**Pectinesterase (Os01g0880300) in Oryza sativa**

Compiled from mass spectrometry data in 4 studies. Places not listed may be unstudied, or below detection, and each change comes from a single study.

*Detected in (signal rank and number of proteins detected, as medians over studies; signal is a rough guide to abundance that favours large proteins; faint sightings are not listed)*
• seed [rank 850 of 6000 (1 study)]
• leaf [rank 1500 of 7500 (3 studies, 1100 to 3500)]
• seedling [rank 2800 of 4200 (1 study)]

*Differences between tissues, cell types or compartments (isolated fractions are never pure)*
• Oryza sativa; seed vs leaf: 2.2x higher (n=3)